**Proteome of human DLD-1 colorectal adenocarcinoma cells after 30 min of DMSO vehicle (1 to 141 of 8793)**

DLD-1 is a colorectal adenocarcinoma cell line. Here the cells served as the vehicle control in a study of a deubiquitinase inhibitor and were exposed only to DMSO for 30 minutes before whole-cell lysis and label-free proteomics.

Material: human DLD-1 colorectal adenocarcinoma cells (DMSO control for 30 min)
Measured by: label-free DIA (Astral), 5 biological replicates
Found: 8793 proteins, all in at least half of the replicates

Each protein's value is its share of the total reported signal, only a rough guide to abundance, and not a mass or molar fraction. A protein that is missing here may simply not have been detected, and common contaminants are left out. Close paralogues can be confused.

{"rank": 1, "symbol": "ACTB", "name": "Actin, cytoplasmic 1", "abundance (%)": 2.8}
{"rank": 2, "symbol": "H2BC18/H2BC9/H2BC12/…", "name": "Histone H2B type 2-F", "abundance (%)": 2.7}
{"rank": 3, "symbol": "HSP90AA1", "name": "Heat shock protein HSP 90-alpha", "abundance (%)": 1.3}
{"rank": 4, "symbol": "GAPDH", "name": "Glyceraldehyde-3-phosphate dehydrogenase", "abundance (%)": 1.1}
{"rank": 5, "symbol": "TXN", "name": "Thioredoxin", "abundance (%)": 0.88}
{"rank": 6, "symbol": "TUBB6", "name": "Tubulin beta-6 chain", "abundance (%)": 0.83}
{"rank": 7, "symbol": "H2BC1", "name": "Histone H2B type 1-A", "abundance (%)": 0.79}
{"rank": 8, "symbol": "ENO1", "name": "Alpha-enolase", "abundance (%)": 0.68}
{"rank": 9, "symbol": "PKM", "name": "Pyruvate kinase PKM", "abundance (%)": 0.66}
{"rank": 10, "symbol": "H4C1", "name": "Histone H4", "abundance (%)": 0.65}
{"rank": 11, "symbol": "PPIA", "name": "Peptidyl-prolyl cis-trans isomerase A", "abundance (%)": 0.61}
{"rank": 12, "symbol": "YWHAE", "name": "14-3-3 protein epsilon", "abundance (%)": 0.59}
{"rank": 13, "symbol": "TUBB", "name": "Tubulin beta chain", "abundance (%)": 0.58}
{"rank": 14, "symbol": "TUBB4B", "name": "Tubulin beta-4B chain", "abundance (%)": 0.58}
{"rank": 15, "symbol": "TUBB3", "name": "Tubulin beta-3 chain", "abundance (%)": 0.56}
{"rank": 16, "symbol": "HSP90AB1", "name": "Heat shock protein HSP 90-beta", "abundance (%)": 0.51}
{"rank": 17, "symbol": "PRDX1", "name": "Peroxiredoxin-1", "abundance (%)": 0.51}
{"rank": 18, "symbol": "TUBA1C", "name": "Tubulin alpha-1C chain", "abundance (%)": 0.51}
{"rank": 19, "symbol": "HSP90B1", "name": "Endoplasmin", "abundance (%)": 0.47}
{"rank": 20, "symbol": "TUBA4A", "name": "Tubulin alpha-4A chain", "abundance (%)": 0.47}
{"rank": 21, "symbol": "KRT8", "name": "Keratin, type II cytoskeletal 8", "abundance (%)": 0.47}
{"rank": 22, "symbol": "HSPA8", "name": "Heat shock cognate 71 kDa protein", "abundance (%)": 0.46}
{"rank": 23, "symbol": "SET", "name": "Protein SET", "abundance (%)": 0.46}
{"rank": 24, "symbol": "KRT18", "name": "Keratin, type I cytoskeletal 18", "abundance (%)": 0.45}
{"rank": 25, "symbol": "PFN1", "name": "Profilin-1", "abundance (%)": 0.43}
{"rank": 26, "symbol": "HSPB1", "name": "Heat shock protein beta-1", "abundance (%)": 0.42}
{"rank": 27, "symbol": "ANXA2", "name": "Annexin A2", "abundance (%)": 0.42}
{"rank": 28, "symbol": "MIF", "name": "Macrophage migration inhibitory factor", "abundance (%)": 0.41}
{"rank": 29, "symbol": "H2AC11/H2AC7/H2AC12/…", "name": "Histone H2A type 1", "abundance (%)": 0.41}
{"rank": 30, "symbol": "CFL1", "name": "Cofilin-1", "abundance (%)": 0.4}
{"rank": 31, "symbol": "HSPA5", "name": "Endoplasmic reticulum chaperone BiP", "abundance (%)": 0.39}
{"rank": 32, "symbol": "PDIA3", "name": "Protein disulfide-isomerase A3", "abundance (%)": 0.39}
{"rank": 33, "symbol": "LDHB", "name": "L-lactate dehydrogenase B chain", "abundance (%)": 0.38}
{"rank": 34, "symbol": "H2BC26", "name": "Histone H2B type 3-B", "abundance (%)": 0.38}
{"rank": 35, "symbol": "GSTP1", "name": "Glutathione S-transferase P", "abundance (%)": 0.36}
{"rank": 36, "symbol": "H1-2", "name": "Histone H1.2", "abundance (%)": 0.34}
{"rank": 37, "symbol": "EIF5A", "name": "Eukaryotic translation initiation factor 5A-1", "abundance (%)": 0.32}
{"rank": 38, "symbol": "MDH2", "name": "Malate dehydrogenase, mitochondrial", "abundance (%)": 0.32}
{"rank": 39, "symbol": "NPM1", "name": "Nucleophosmin", "abundance (%)": 0.32}
{"rank": 40, "symbol": "RPLP2", "name": "Large ribosomal subunit protein P2", "abundance (%)": 0.31}
{"rank": 41, "symbol": "ALDOA", "name": "Fructose-bisphosphate aldolase A", "abundance (%)": 0.3}
{"rank": 42, "symbol": "TPI1", "name": "Triosephosphate isomerase", "abundance (%)": 0.29}
{"rank": 43, "symbol": "HNRNPA2B1", "name": "Heterogeneous nuclear ribonucleoproteins A2/B1", "abundance (%)": 0.29}
{"rank": 44, "symbol": "YWHAZ", "name": "14-3-3 protein zeta/delta", "abundance (%)": 0.29}
{"rank": 45, "symbol": "HSPD1", "name": "60 kDa heat shock protein, mitochondrial", "abundance (%)": 0.29}
{"rank": 46, "symbol": "NCL", "name": "Nucleolin", "abundance (%)": 0.27}
{"rank": 47, "symbol": "RPLP1", "name": "Large ribosomal subunit protein P1", "abundance (%)": 0.26}
{"rank": 48, "symbol": "LDHA", "name": "L-lactate dehydrogenase A chain", "abundance (%)": 0.24}
{"rank": 49, "symbol": "RPS12", "name": "Small ribosomal subunit protein eS12", "abundance (%)": 0.24}
{"rank": 50, "symbol": "HNRNPA1", "name": "Heterogeneous nuclear ribonucleoprotein A1", "abundance (%)": 0.24}
{"rank": 51, "symbol": "RAN", "name": "GTP-binding nuclear protein Ran", "abundance (%)": 0.24}
{"rank": 52, "symbol": "HNRNPK", "name": "Heterogeneous nuclear ribonucleoprotein K", "abundance (%)": 0.24}
{"rank": 53, "symbol": "EEF2", "name": "Elongation factor 2", "abundance (%)": 0.24}
{"rank": 54, "symbol": "NME1", "name": "Nucleoside diphosphate kinase A", "abundance (%)": 0.23}
{"rank": 55, "symbol": "HMGB1", "name": "High mobility group protein B1", "abundance (%)": 0.23}
{"rank": 56, "symbol": "CANX", "name": "Calnexin", "abundance (%)": 0.23}
{"rank": 57, "symbol": "ATP5F1B", "name": "ATP synthase F(1) complex subunit beta, mitochondrial", "abundance (%)": 0.23}
{"rank": 58, "symbol": "H2AX", "name": "Histone H2AX", "abundance (%)": 0.22}
{"rank": 59, "symbol": "ACTN4", "name": "Alpha-actinin-4", "abundance (%)": 0.22}
{"rank": 60, "symbol": "PPIB", "name": "Peptidyl-prolyl cis-trans isomerase B", "abundance (%)": 0.21}
{"rank": 61, "symbol": "NME2", "name": "Nucleoside diphosphate kinase B", "abundance (%)": 0.21}
{"rank": 62, "symbol": "PTGES3", "name": "Prostaglandin E synthase 3", "abundance (%)": 0.21}
{"rank": 63, "symbol": "KRT19", "name": "Keratin, type I cytoskeletal 19", "abundance (%)": 0.21}
{"rank": 64, "symbol": "RPL7", "name": "Large ribosomal subunit protein uL30", "abundance (%)": 0.21}
{"rank": 65, "symbol": "RPS3A", "name": "Small ribosomal subunit protein eS1", "abundance (%)": 0.19}
{"rank": 66, "symbol": "S100A11", "name": "Protein S100-A11", "abundance (%)": 0.19}
{"rank": 67, "symbol": "HNRNPU", "name": "Heterogeneous nuclear ribonucleoprotein U", "abundance (%)": 0.19}
{"rank": 68, "symbol": "RPS27A", "name": "Ubiquitin-ribosomal protein eS31 fusion protein", "abundance (%)": 0.19}
{"rank": 69, "symbol": "EIF4A1", "name": "Eukaryotic initiation factor 4A-I", "abundance (%)": 0.19}
{"rank": 70, "symbol": "PRDX6", "name": "Peroxiredoxin-6", "abundance (%)": 0.18}
{"rank": 71, "symbol": "C1QBP", "name": "Complement component 1 Q subcomponent-binding protein, mitochondrial", "abundance (%)": 0.18}
{"rank": 72, "symbol": "CALR", "name": "Calreticulin", "abundance (%)": 0.18}
{"rank": 73, "symbol": "S100A10", "name": "Protein S100-A10", "abundance (%)": 0.18}
{"rank": 74, "symbol": "CALM1/CALM2/CALM3", "name": "Calmodulin-1", "abundance (%)": 0.18}
{"rank": 75, "symbol": "PEBP1", "name": "Phosphatidylethanolamine-binding protein 1", "abundance (%)": 0.17}
{"rank": 76, "symbol": "EEF1B2", "name": "Elongation factor 1-beta", "abundance (%)": 0.17}
{"rank": 77, "symbol": "RPS13", "name": "Small ribosomal subunit protein uS15", "abundance (%)": 0.17}
{"rank": 78, "symbol": "HNRNPH1", "name": "Heterogeneous nuclear ribonucleoprotein H", "abundance (%)": 0.17}
{"rank": 79, "symbol": "RPL5", "name": "Large ribosomal subunit protein uL18", "abundance (%)": 0.17}
{"rank": 80, "symbol": "PDIA6", "name": "Protein disulfide-isomerase A6", "abundance (%)": 0.17}
{"rank": 81, "symbol": "PGK1", "name": "Phosphoglycerate kinase 1", "abundance (%)": 0.16}
{"rank": 82, "symbol": "PTBP1", "name": "Polypyrimidine tract-binding protein 1", "abundance (%)": 0.16}
{"rank": 83, "symbol": "PGAM1", "name": "Phosphoglycerate mutase 1", "abundance (%)": 0.16}
{"rank": 84, "symbol": "SFN", "name": "14-3-3 protein sigma", "abundance (%)": 0.16}
{"rank": 85, "symbol": "TKT", "name": "Transketolase", "abundance (%)": 0.16}
{"rank": 86, "symbol": "P4HB", "name": "Protein disulfide-isomerase", "abundance (%)": 0.16}
{"rank": 87, "symbol": "HSPA9", "name": "Stress-70 protein, mitochondrial", "abundance (%)": 0.15}
{"rank": 88, "symbol": "SLC25A6", "name": "ADP/ATP translocase 3", "abundance (%)": 0.15}
{"rank": 89, "symbol": "MYL6", "name": "Myosin light polypeptide 6", "abundance (%)": 0.15}
{"rank": 90, "symbol": "HMGB2", "name": "High mobility group protein B2", "abundance (%)": 0.15}
{"rank": 91, "symbol": "FABP5", "name": "Fatty acid-binding protein 5", "abundance (%)": 0.15}
{"rank": 92, "symbol": "HNRNPC", "name": "Heterogeneous nuclear ribonucleoproteins C1/C2", "abundance (%)": 0.15}
{"rank": 93, "symbol": "SYNCRIP", "name": "Heterogeneous nuclear ribonucleoprotein Q", "abundance (%)": 0.15}
{"rank": 94, "symbol": "ANP32A", "name": "Acidic leucine-rich nuclear phosphoprotein 32 family member A", "abundance (%)": 0.15}
{"rank": 95, "symbol": "RPS20", "name": "Small ribosomal subunit protein uS10", "abundance (%)": 0.15}
{"rank": 96, "symbol": "HNRNPDL", "name": "Heterogeneous nuclear ribonucleoprotein D-like", "abundance (%)": 0.15}
{"rank": 97, "symbol": "SUMO3", "name": "Small ubiquitin-related modifier 3", "abundance (%)": 0.14}
{"rank": 98, "symbol": "BANF1", "name": "Barrier-to-autointegration factor", "abundance (%)": 0.14}
{"rank": 99, "symbol": "HNRNPD", "name": "Heterogeneous nuclear ribonucleoprotein D0", "abundance (%)": 0.14}
{"rank": 100, "symbol": "RPL27A", "name": "Large ribosomal subunit protein uL15", "abundance (%)": 0.14}
{"rank": 101, "symbol": "RPL15", "name": "Large ribosomal subunit protein eL15", "abundance (%)": 0.14}
{"rank": 102, "symbol": "EZR", "name": "Ezrin", "abundance (%)": 0.14}
{"rank": 103, "symbol": "RPS8", "name": "Small ribosomal subunit protein eS8", "abundance (%)": 0.13}
{"rank": 104, "symbol": "S100A6", "name": "Protein S100-A6", "abundance (%)": 0.13}
{"rank": 105, "symbol": "ATP5F1A", "name": "ATP synthase F(1) complex subunit alpha, mitochondrial", "abundance (%)": 0.13}
{"rank": 106, "symbol": "AHNAK", "name": "Neuroblast differentiation-associated protein AHNAK", "abundance (%)": 0.13}
{"rank": 107, "symbol": "RPS18", "name": "Small ribosomal subunit protein uS13", "abundance (%)": 0.13}
{"rank": 108, "symbol": "HSPA1L", "name": "Heat shock 70 kDa protein 1-like", "abundance (%)": 0.13}
{"rank": 109, "symbol": "ANP32B", "name": "Acidic leucine-rich nuclear phosphoprotein 32 family member B", "abundance (%)": 0.13}
{"rank": 110, "symbol": "RPL26", "name": "Large ribosomal subunit protein uL24", "abundance (%)": 0.13}
{"rank": 111, "symbol": "RPSA", "name": "Small ribosomal subunit protein uS2", "abundance (%)": 0.12}
{"rank": 112, "symbol": "PARK7", "name": "Parkinson disease protein 7", "abundance (%)": 0.12}
{"rank": 113, "symbol": "TPT1", "name": "Translationally-controlled tumor protein", "abundance (%)": 0.12}
{"rank": 114, "symbol": "TAF15", "name": "TATA-binding protein-associated factor 2N", "abundance (%)": 0.12}
{"rank": 115, "symbol": "CCT3", "name": "T-complex protein 1 subunit gamma", "abundance (%)": 0.12}
{"rank": 116, "symbol": "NAP1L1", "name": "Nucleosome assembly protein 1-like 1", "abundance (%)": 0.12}
{"rank": 117, "symbol": "DBI", "name": "Acyl-CoA-binding protein", "abundance (%)": 0.12}
{"rank": 118, "symbol": "RPS17", "name": "Small ribosomal subunit protein eS17", "abundance (%)": 0.12}
{"rank": 119, "symbol": "EEF1G", "name": "Elongation factor 1-gamma", "abundance (%)": 0.12}
{"rank": 120, "symbol": "RPL14", "name": "Large ribosomal subunit protein eL14", "abundance (%)": 0.12}
{"rank": 121, "symbol": "SRSF3", "name": "Serine/arginine-rich splicing factor 3", "abundance (%)": 0.12}
{"rank": 122, "symbol": "EEF1D", "name": "Elongation factor 1-delta", "abundance (%)": 0.12}
{"rank": 123, "symbol": "RPS19", "name": "Small ribosomal subunit protein eS19", "abundance (%)": 0.12}
{"rank": 124, "symbol": "EIF4A3", "name": "Eukaryotic initiation factor 4A-III", "abundance (%)": 0.12}
{"rank": 125, "symbol": "TUBA8", "name": "Tubulin alpha-8 chain", "abundance (%)": 0.12}
{"rank": 126, "symbol": "TPM4", "name": "Tropomyosin alpha-4 chain", "abundance (%)": 0.12}
{"rank": 127, "symbol": "XRCC6", "name": "X-ray repair cross-complementing protein 6", "abundance (%)": 0.11}
{"rank": 128, "symbol": "RPS5", "name": "Small ribosomal subunit protein uS7", "abundance (%)": 0.11}
{"rank": 129, "symbol": "HSPE1", "name": "10 kDa heat shock protein, mitochondrial", "abundance (%)": 0.11}
{"rank": 130, "symbol": "HINT1", "name": "Adenosine 5'-monophosphoramidase HINT1", "abundance (%)": 0.11}
{"rank": 131, "symbol": "RPL7A", "name": "Large ribosomal subunit protein eL8", "abundance (%)": 0.11}
{"rank": 132, "symbol": "LGALS3", "name": "Galectin-3", "abundance (%)": 0.11}
{"rank": 133, "symbol": "HSPA1A/HSPA1B", "name": "Heat shock 70 kDa protein 1A", "abundance (%)": 0.11}
{"rank": 134, "symbol": "RPL12", "name": "Large ribosomal subunit protein uL11", "abundance (%)": 0.11}
{"rank": 135, "symbol": "RPS9", "name": "Small ribosomal subunit protein uS4", "abundance (%)": 0.11}
{"rank": 136, "symbol": "HNRNPA3", "name": "Heterogeneous nuclear ribonucleoprotein A3", "abundance (%)": 0.11}
{"rank": 137, "symbol": "PPA1", "name": "Inorganic pyrophosphatase", "abundance (%)": 0.11}
{"rank": 138, "symbol": "YWHAB", "name": "14-3-3 protein beta/alpha", "abundance (%)": 0.11}
{"rank": 139, "symbol": "RANBP1", "name": "Ran-specific GTPase-activating protein", "abundance (%)": 0.11}
{"rank": 140, "symbol": "RACK1", "name": "Small ribosomal subunit protein RACK1", "abundance (%)": 0.11}
{"rank": 141, "symbol": "RPS25", "name": "Small ribosomal subunit protein eS25", "abundance (%)": 0.11}

Cytoplasmic actin, histones, HSP90, glycolytic enzymes such as GAPDH, ENO1 and PKM, and tubulins rank highest, as expected for a proliferating cultured line. Keratins 8 and 18 fit the epithelial origin of these cells. The high-ranking elongation factor 1-alpha 2 entry probably also carries signal from the ubiquitous EEF1A1, since the two share most peptides.